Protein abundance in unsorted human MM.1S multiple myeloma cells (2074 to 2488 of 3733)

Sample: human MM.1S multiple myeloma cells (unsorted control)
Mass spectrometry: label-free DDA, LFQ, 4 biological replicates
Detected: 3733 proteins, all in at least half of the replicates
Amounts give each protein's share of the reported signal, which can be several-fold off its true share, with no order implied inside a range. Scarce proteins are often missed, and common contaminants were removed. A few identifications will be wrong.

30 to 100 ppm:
Mitochondrial potassium channel ATP-binding subunit (ABCB8); sn-1-specific diacylglycerol lipase ABHD11 (ABHD11); Lysophosphatidylserine lipase ABHD12 (ABHD12); 3-ketoacyl-CoA thiolase, peroxisomal (ACAA1); Lysophosphatidic acid phosphatase type 6 (ACP6); Fatty acid CoA ligase Acsl3 (ACSL3); Disintegrin and metalloproteinase domain-containing protein 10 (ADAM10); Alcohol dehydrogenase class-3 (ADH5); Activity-dependent neuroprotector homeobox protein (ADNP); ADP-ribosylhydrolase ARH3 (ADPRS); Mitochondrial inner membrane m-AAA protease component AFG3L2 (AFG3L2); S-adenosylhomocysteine hydrolase-like protein 1 (AHCYL1); Adenosylhomocysteinase 3 (AHCYL2); Neuroblast differentiation-associated protein AHNAK (AHNAK); Adenylate kinase isoenzyme 1 (AK1); N-acetylglucosamine-6-phosphate deacetylase (AMDHD2); AP-1 complex subunit sigma-2 (AP1S2); AP-2 complex subunit alpha-1 (AP2A1); Methylthioribulose-1-phosphate dehydratase (APIP); DNA dC->dU-editing enzyme APOBEC-3B (APOBEC3B); DNA dC->dU-editing enzyme APOBEC-3F (APOBEC3F); MICOS complex subunit MIC26 (APOO); ADP-ribosylation factor 6 (ARF6); ADP-ribosylation factor GTPase-activating protein 1 (ARFGAP1); Brefeldin A-inhibited guanine nucleotide-exchange protein 2 (ARFGEF2); Rho GTPase-activating protein 30 (ARHGAP30); AT-rich interactive domain-containing protein 1A (ARID1A).
AT-rich interactive domain-containing protein 3B (ARID3B); E3 ubiquitin-protein ligase ARIH1 (ARIH1); ADP-ribosylation factor-like protein 1 (ARL1); ADP-ribosylation factor-like protein 6-interacting protein 4 (ARL6IP4); Phospholipid-transporting ATPase IF (ATP11B); Endoplasmic reticulum transmembrane helix translocase (ATP13A1); Plasma membrane calcium-transporting ATPase 4 (ATP2B4/ATP2B1/ATP2B3/…); V-type proton ATPase 116 kDa subunit a 1 (ATP6V0A1); V-type proton ATPase subunit D (ATP6V1D); Beta-1,4-galactosyltransferase 3 (B4GALT3); Bcl2-associated agonist of cell death (BAD); BAG family molecular chaperone regulator 1 (BAG1); BAG family molecular chaperone regulator 2 (BAG2); Bcl-2-like protein 1 (BCL2L1); Biogenesis of lysosome-related organelles complex 1 subunit 2 (BLOC1S2); Protein BRICK1 (BRK1); Protein Njmu-R1 (C17orf75); F-actin-uncapping protein LRRC16A (CARMIL1); Cell division cycle and apoptosis regulator protein 1 (CCAR1); Coiled-coil domain-containing protein 50 (CCDC50); Coiled-coil domain-containing protein 86 (CCDC86); CD2-associated protein (CD2AP); Leukocyte surface antigen CD53 (CD53); CUGBP Elav-like family member 1 (CELF1); Cilia- and flagella-associated protein 20 (CFAP20); Chromosome alignment-maintaining phosphoprotein 1 (CHAMP1); Protein cholesin (CHLSN).
Cytosolic iron-sulfur assembly component 2B (CIAO2B); CDGSH iron-sulfur domain-containing protein 3, mitochondrial (CISD3); CLIP-associating protein 1 (CLASP1); Putative lipid scramblase CLPTM1 (CLPTM1); ATP-dependent clpX-like chaperone, mitochondrial (CLPX); Citramalyl-CoA lyase, mitochondrial (CLYBL); COX assembly mitochondrial protein 2 homolog (CMC2); CCR4-NOT transcription complex subunit 1 (CNOT1); CCR4-NOT transcription complex subunit 10 (CNOT10); CCR4-NOT transcription complex subunit 7 (CNOT7); CCR4-NOT transcription complex subunit 9 (CNOT9); Coilin (COIL); COP9 signalosome complex subunit 7a (COPS7A); Cytochrome c oxidase assembly protein COX20, mitochondrial (COX20); Cytochrome c oxidase subunit 7C, mitochondrial (COX7C); Cleavage and polyadenylation specificity factor subunit 1 (CPSF1); Cleavage and polyadenylation specificity factor subunit 3 (CPSF3); Cleavage and polyadenylation specificity factor subunit 4 (CPSF4); Carnitine O-palmitoyltransferase 1, liver isoform (CPT1A); Carnitine O-palmitoyltransferase 2, mitochondrial (CPT2); Cleavage stimulation factor subunit 1 (CSTF1); CWF19-like protein 1 (CWF19L1); Cytochrome P450 20A1 (CYP20A1); Cytohesin-1 (CYTH1); DDB1- and CUL4-associated factor 1 (DCAF1); Deoxycytidylate deaminase (DCTD); Dynactin subunit 6 (DCTN6).
DDRGK domain-containing protein 1 (DDRGK1); Probable ATP-dependent RNA helicase DDX10 (DDX10); ATP-dependent RNA helicase DDX24 (DDX24); Probable ATP-dependent RNA helicase DDX27 (DDX27); Probable ATP-dependent RNA helicase DDX56 (DDX56); Differentially expressed in FDCP 6 homolog (DEF6); Density-regulated protein (DENR); Deoxyribose-phosphate aldolase (DERA); DNA fragmentation factor subunit alpha (DFFA); Dehydrogenase/reductase SDR family member 7 (DHRS7); Protein diaphanous homolog 2 (DIAPH2); DnaJ homolog subfamily C member 1 (DNAJC1); DnaJ homolog subfamily C member 2 (DNAJC2); Zinc finger protein ubi-d4 (DPF2); Dipeptidyl peptidase 9 (DPP9); Protein C-mannosyl-transferase DPY19L1 (DPY19L1); Dr1-associated corepressor (DRAP1); Dual specificity protein phosphatase 12 (DUSP12); Probable rRNA-processing protein EBP2 (EBNA1BP2); Enhancer of mRNA-decapping protein 3 (EDC3); ER degradation-enhancing alpha-mannosidase-like protein 3 (EDEM3); Early endosome antigen 1 (EEA1); Selenocysteine-specific elongation factor (EEFSEC); Probable RNA-binding protein EIF1AD (EIF1AD); Translation initiation factor eIF2B subunit alpha (EIF2B1); ER membrane protein complex subunit 1 (EMC1); ER membrane protein complex subunit 2 (EMC2).
Emerin (EMD); Echinoderm microtubule-associated protein-like 3 (EML3); Transcription and mRNA export factor ENY2 (ENY2); Epidermal growth factor receptor substrate 15-like 1 (EPS15L1); Erlin-2 (ERLIN2); Persulfide dioxygenase ETHE1, mitochondrial (ETHE1); Exosome complex component RRP40 (EXOSC3); Exosome complex component RRP42 (EXOSC7); Exosome complex component RRP43 (EXOSC8); Oxaloacetate tautomerase FAHD1, mitochondrial (FAHD1); Oxaloacetate tautomerase FAHD2A, mitochondrial (FAHD2A/FAHD2B); F-box only protein 22 (FBXO22); NADPH:adrenodoxin oxidoreductase, mitochondrial (FDXR); FAD synthase (FLAD1); Friend leukemia integration 1 transcription factor (FLI1); Ketosamine-3-kinase (FN3KRP); FAD-dependent oxidoreductase domain-containing protein 1 (FOXRED1); Large ribosomal subunit protein mL64 (GADD45GIP1); Golgi-specific brefeldin A-resistance guanine nucleotide exchange factor 1 (GBF1); Gem-associated protein 5 (GEMIN5); ADP-ribosylation factor-binding protein GGA2 (GGA2); GRB10-interacting GYF protein 2 (GIGYF2); Glutaredoxin-related protein 5, mitochondrial (GLRX5); Ganglioside GM2 activator (GM2A); GDP-mannose 4,6 dehydratase (GMDS); GMP reductase 2 (GMPR2); Guanine nucleotide-binding protein subunit alpha-13 (GNA13).
Guanine nucleotide-binding protein G(i) subunit alpha-3 (GNAI3); Golgi phosphoprotein 3 (GOLPH3); Aspartate aminotransferase, mitochondrial (GOT2); G patch domain-containing protein 4 (GPATCH4); G-patch domain and KOW motifs-containing protein (GPKOW); GRIP1-associated protein 1 (GRIPAP1); Glycogen synthase kinase-3 beta (GSK3B); General transcription factor IIF subunit 2 (GTF2F2); GTP-binding protein 4 (GTPBP4); Hemogen (HEMGN); Protein HGH1 homolog (HGH1); 3-hydroxyisobutyrate dehydrogenase, mitochondrial (HIBADH); Protein Hikeshi (HIKESHI); Abasic site processing protein HMCES (HMCES); High mobility group nucleosome-binding domain-containing protein 4 (HMGN4); Heterogeneous nuclear ribonucleoprotein L-like (HNRNPLL); HCLS1-binding protein 3 (HS1BP3); Heat shock 70 kDa protein 14 (HSPA14); Protein Red (IK); DNA-binding protein Ikaros (IKZF1); Inositol monophosphatase 1 (IMPA1); Immunity-related GTPase family Q protein (IRGQ); Intersectin-2 (ITSN2); Lysine-specific demethylase 2A (KDM2A); Kinesin-like protein KIF11 (KIF11); Kinesin-like protein KIF2A (KIF2A); Kinesin-like protein KIF2C (KIF2C).
KIF-binding protein (KIFBP); Importin subunit alpha-5 (KPNA1); Kinectin (KTN1); Lysosome-associated membrane glycoprotein 5 (LAMP5); La-related protein 4B (LARP4B); La-related protein 7 (LARP7); Lipid droplet-associated hydrolase (LDAH); DNA ligase 3 (LIG3); Protein LLP homolog (LLPH); Lysophosphatidylcholine acyltransferase 1 (LPCAT1); Leucine-rich repeat and WD repeat-containing protein 1 (LRWD1); U6 snRNA-associated Sm-like protein LSm1 (LSM1); Protein LSM14 homolog B (LSM14B); Lysophospholipase-like protein 1 (LYPLAL1); Protein LZIC (LZIC); RRM domain-containing protein (M0QYT0); Mitogen-activated protein kinase 3 (MAPK3); MARCKS-related protein (MARCKSL1); Methylmalonyl-CoA epimerase, mitochondrial (MCEE); Mediator of RNA polymerase II transcription subunit 8 (MED8); [F-actin]-monooxygenase MICAL1 (MICAL1); Multiple inositol polyphosphate phosphatase 1 (MINPP1); ER membrane protein complex subunit 5 (MMGT1); Methylmalonyl-CoA mutase, mitochondrial (MMUT); Mannosyl-oligosaccharide glucosidase (MOGS); Large ribosomal subunit protein uL14m (MRPL14); Large ribosomal subunit protein uL16m (MRPL16).
Large ribosomal subunit protein bL20m (MRPL20); Large ribosomal subunit protein uL24m (MRPL24); Large ribosomal subunit protein bL27m (MRPL27); Large ribosomal subunit protein mL39 (MRPL39); Large ribosomal subunit protein uL4m (MRPL4); Large ribosomal subunit protein mL40 (MRPL40); Large ribosomal subunit protein mL48 (MRPL48); Large ribosomal subunit protein mL55 (MRPL55); Large ribosomal subunit protein mL62 (MRPL58); Large ribosomal subunit protein mL66 (MRPS18A); Small ribosomal subunit protein uS2m (MRPS2); Small ribosomal subunit protein mS23 (MRPS23); Small ribosomal subunit protein mS34 (MRPS34); Ribosome-recycling factor, mitochondrial (MRRF); Mitochondrial peptide methionine sulfoxide reductase (MSRA); Protein LYRIC (MTDH); Metaxin-1 (MTX1); Gamma-soluble NSF attachment protein (NAPG); Neurobeachin-like protein 2 (NBEAL2); Nuclear receptor coactivator 5 (NCOA5); Protein NDRG3 (NDRG3); NADH dehydrogenase [ubiquinone] 1 alpha subcomplex subunit 10, mitochondrial (NDUFA10); NADH dehydrogenase [ubiquinone] 1 alpha subcomplex subunit 9, mitochondrial (NDUFA9); NADH-ubiquinone oxidoreductase 75 kDa subunit, mitochondrial (NDUFS1); NADH dehydrogenase [ubiquinone] iron-sulfur protein 5 (NDUFS5); NADH dehydrogenase [ubiquinone] flavoprotein 1, mitochondrial (NDUFV1); NADH dehydrogenase [ubiquinone] flavoprotein 2, mitochondrial (NDUFV2).
Adaptin ear-binding coat-associated protein 2 (NECAP2); Protein NEDD1 (NEDD1); Serine/threonine-protein kinase Nek7 (NEK7); Negative elongation factor A (NELFA); Negative elongation factor E (NELFE); Nuclear factor NF-kappa-B p100 subunit (NFKB2); NF-kappa-B inhibitor beta (NFKBIB); Peptide-N(4)-(N-acetyl-beta-glucosaminyl)asparagine amidase (NGLY1); MKI67 FHA domain-interacting nucleolar phosphoprotein (NIFK); Protein NipSnap homolog 2 (NIPSNAP2); NF-kappa-B-repressing factor (NKRF); 60S ribosomal export protein NMD3 (NMD3); U3 small nucleolar RNA-associated protein NOL7 (NOL7); Nucleolar protein 16 (NOP16); Nitric oxide synthase-interacting protein (NOSIP); Cytosolic Fe-S cluster assembly factor NUBP1 (NUBP1); Cytosolic Fe-S cluster assembly factor NUBP2 (NUBP2); NudC domain-containing protein 3 (NUDCD3); FMR1-interacting protein NUFIP2 (NUFIP2); Nuclear pore complex protein Nup107 (NUP107); Nuclear pore complex protein Nup214 (NUP214); Nucleoporin NUP35 (NUP35); Nucleoporin Nup37 (NUP37); Nucleoporin p54 (NUP54); Nucleoporin p58/p45 (NUP58); Nuclear pore complex protein Nup85 (NUP85); Nuclear pore complex protein Nup88 (NUP88).
Nuclear valosin-containing protein-like (NVL); OCIA domain-containing protein 1 (OCIAD1); Opioid growth factor receptor (OGFR); Origin recognition complex subunit 5 (ORC5); Protein OS-9 (OS9); Esterase OVCA2 (OVCA2); Proteasomal ATPase-associated factor 1 (PAAF1); Serine/threonine-protein kinase PAK 1 (PAK1); Lymphokine-activated killer T-cell-originated protein kinase (PBK); Protein polybromo-1 (PBRM1); PCI domain-containing protein 2 (PCID2); Pericentriolar material 1 protein (PCM1); Ethanolamine-phosphate cytidylyltransferase (PCYT2); Protein pelota homolog (PELO); Serine/threonine-protein phosphatase PGAM5, mitochondrial (PGAM5); Polyhomeotic-like protein 3 (PHC3); GPI-anchor transamidase component PIGS (PIGS); Phosphatidylinositol 5-phosphate 4-kinase type-2 alpha (PIP4K2A); 1-phosphatidylinositol 4,5-bisphosphate phosphodiesterase gamma-1 (PLCG1); Bifunctional polynucleotide phosphatase/kinase (PNKP); Pogo transposable element with ZNF domain (POGZ); DNA polymerase alpha subunit B (POLA2); DNA polymerase delta catalytic subunit (POLD1); DNA polymerase delta subunit 2 (POLD2); Polymerase delta-interacting protein 3 (POLDIP3); DNA-directed RNA polymerases I and III subunit RPAC1 (POLR1C); DNA-directed RNA polymerases I and III subunit RPAC2 (POLR1D).
DNA-directed RNA polymerase I subunit RPA49 (POLR1E); DNA-directed RNA polymerases I, II, and III subunit RPABC5 (POLR2L); DNA-directed RNA polymerase III subunit RPC1 (POLR3A); NADPH--cytochrome P450 reductase (POR); Suppressor of SWI4 1 homolog (PPAN); Protein phosphatase methylesterase 1 (PPME1); Serine/threonine-protein phosphatase PP1-gamma catalytic subunit (PPP1CC); Serine/threonine-protein phosphatase 1 regulatory subunit 10 (PPP1R10); Phostensin (PPP1R18); Proline-rich protein PRCC (PRCC); Major prion protein (PRNP); Serine/threonine-protein kinase PRP4 homolog (PRP4K); Pre-mRNA-splicing factor 38B (PRPF38B); Tyrosine-protein phosphatase non-receptor type 7 (PTPN7); Pseudouridine-5'-phosphatase (PUDP); Pumilio homolog 2 (PUM2); Pseudouridylate synthase 7 homolog (PUS7); Apoptosis-associated speck-like protein containing a CARD (PYCARD); Ras-related protein Rab-18 (RAB18); Ras-related protein Rab-27A (RAB27A); GEL complex subunit OPTI (RAB5IF); Rab GTPase-binding effector protein 2 (RABEP2); Rab-like protein 6 (RABL6); Ras-related protein Ral-A (RALA); Ras-related protein Rap-1A (RAP1A); Ras-related protein Rap-2b (RAP2B); Ras GTPase-activating protein 1 (RASA1).
Serine hydrolase RBBP9 (RBBP9); RNA-binding protein 15 (RBM15); RNA-binding protein 27 (RBM27); RanBP2-like and GRIP domain-containing protein 3 (RGPD3/RGPD4); Chaperone Ric-8A (RIC8A); E3 ubiquitin-protein ligase RING1 (RING1); Ribosomal oxygenase 2 (RIOX2); Regulator of microtubule dynamics protein 3 (RMDN3); Ribonuclease H2 subunit A (RNASEH2A); Ribonuclease H2 subunit B (RNASEH2B); mRNA-capping enzyme (RNGTT); RNA polymerase II-associated protein 3 (RPAP3); Ribulose-phosphate 3-epimerase (RPE/RPEL1); Regulation of nuclear pre-mRNA domain-containing protein 2 (RPRD2); Ribosomal protein S6 kinase alpha-3 (RPS6KA3); RRP15-like protein (RRP15); Ribosomal RNA-processing protein 8 (RRP8); Reticulon-4 (RTN4); RUN and FYVE domain-containing protein 1 (RUFY1); RWD domain-containing protein 1 (RWDD1); Protein S100-A10 (S100A10); Phosphatidylinositol-3-phosphatase SAC1 (SACM1L); Serine--tRNA ligase, mitochondrial (SARS2); Saccharopine dehydrogenase-like oxidoreductase (SCCPDH); Protein SCO1 homolog, mitochondrial (SCO1); SCY1-like protein 2 (SCYL2); Splicing regulator SDE2 (SDE2).
45 kDa calcium-binding protein (SDF4); Protein transport protein Sec23A (SEC23A); Protein transport protein Sec24A (SEC24A); Translocation protein SEC63 homolog (SEC63); Endophilin-A2 (SH3GL1); SLAM family member 7 (SLAMF7); Adenosine 3'-phospho 5'-phosphosulfate transporter 1 (SLC35B2); SWI/SNF-related matrix-associated actin-dependent regulator of chromatin subfamily B member 1 (SMARCB1); Synaptosomal-associated protein 29 (SNAP29); SNARE-associated protein Snapin (SNAPIN); U4/U6.U5 small nuclear ribonucleoprotein 27 kDa protein (SNRNP27); Sorting nexin-1 (SNX1); Sorting nexin-6 (SNX6); Superoxide dismutase [Mn], mitochondrial (SOD2); Sorbitol dehydrogenase (SORD); Nuclear autoantigen Sp-100 (SP100); C-Jun-amino-terminal kinase-interacting protein 4 (SPAG9); Kinetochore protein Spc24 (SPC24); Splicing regulatory glutamine/lysine-rich protein 1 (SREK1); Signal recognition particle 19 kDa protein (SRP19); SRSF protein kinase 1 (SRPK1); SRSF protein kinase 2 (SRPK2); RNA polymerase II subunit A C-terminal domain phosphatase SSU72 (SSU72); Beta-galactoside alpha-2,6-sialyltransferase 1 (ST6GAL1); STAM-binding protein (STAMBP); StAR-related lipid transfer protein 5 (STARD5); Signal transducer and activator of transcription 1-alpha/beta (STAT1).
Stromal interaction molecule 1 (STIM1); SURP and G-patch domain-containing protein 2 (SUGP2); SUN domain-containing protein 2 (SUN2); ATP-dependent RNA helicase SUPV3L1, mitochondrial (SUPV3L1); Transforming acidic coiled-coil-containing protein 1 (TACC1); Transforming acidic coiled-coil-containing protein 3 (TACC3); Antigen peptide transporter 2 (TAP2); Threonine--tRNA ligase, mitochondrial (TARS2); Deoxyribonuclease TATDN1 (TATDN1); TBC1 domain family member 10B (TBC1D10B); Tubulin-specific chaperone E (TBCE); FAST kinase domain-containing protein 4 (TBRG4); Telomeric repeat-binding factor 2 (TERF2); Telomeric repeat-binding factor 2-interacting protein 1 (TERF2IP); Testis-expressed protein 10 (TEX10); THO complex subunit 5 (THOC5); THO complex subunit 6 (THOC6); Thymocyte nuclear protein 1 (THYN1); Cytotoxic granule associated RNA binding protein TIA1 (TIA1); Transmembrane emp24 domain-containing protein 7 (TMED7); Cell cycle control protein 50A (TMEM30A); Thioredoxin-related transmembrane protein 2 (TMX2); TNFAIP3-interacting protein 1 (TNIP1); Toll-interacting protein (TOLLIP); TNF receptor-associated factor 2 (TRAF2); tRNA (uracil-5-)-methyltransferase homolog A (TRMT2A); tRNA-splicing endonuclease subunit Sen15 (TSEN15).
Twinfilin-1 (TWF1); Alpha-taxilin (TXLNA); Thioredoxin domain-containing protein 11 (TXNDC11); Ubiquitin-associated protein 2 (UBAP2); Ubiquitin-conjugating enzyme E2 Q1 (UBE2Q1); Ubiquitin-conjugating enzyme E2 Z (UBE2Z); Ubiquitin-protein ligase E3C (UBE3C); Ubiquitin domain-containing protein UBFD1 (UBFD1); UBX domain-containing protein 1 (UBXN1); Ufm1-specific protease 2 (UFSP2); E3 ubiquitin-protein ligase UHRF2 (UHRF2); Protein unc-45 homolog A (UNC45A); Ubiquitin carboxyl-terminal hydrolase 9X (USP9X/USP9Y); U3 small nucleolar RNA-associated protein 14 homolog A (UTP14A); U3 small nucleolar RNA-associated protein 18 homolog (UTP18); Something about silencing protein 10 (UTP3); Vesicle-associated membrane protein 8 (VAMP8); Vasodilator-stimulated phosphoprotein (VASP); Intermembrane lipid transfer protein VPS13C (VPS13C); Vacuolar protein sorting-associated protein 37B (VPS37B); Serine/threonine-protein kinase VRK1 (VRK1); Actin-binding protein WASF2 (WASF2); WD repeat-containing protein 11 (WDR11); WD repeat-containing protein 75 (WDR75); WD repeat domain phosphoinositide-interacting protein 2 (WIPI2); Serine/threonine-protein kinase WNK1 (WNK1); Exportin-5 (XPO5).
Exportin-7 (XPO7); YTH domain-containing family protein 2 (YTHDF2); Transcriptional repressor protein YY1 (YY1/YY2); Zinc finger CCCH domain-containing protein 18 (ZC3H18); Zinc finger CCCH domain-containing protein 4 (ZC3H4); Zinc finger RNA-binding protein (ZFR); Zinc finger MIZ domain-containing protein 1 (ZMIZ1); Cytoplasmic 60S subunit biogenesis factor ZNF622 (ZNF622); Zinc finger protein ZPR1 (ZPR1); Centromere/kinetochore protein zw10 homolog (ZW10).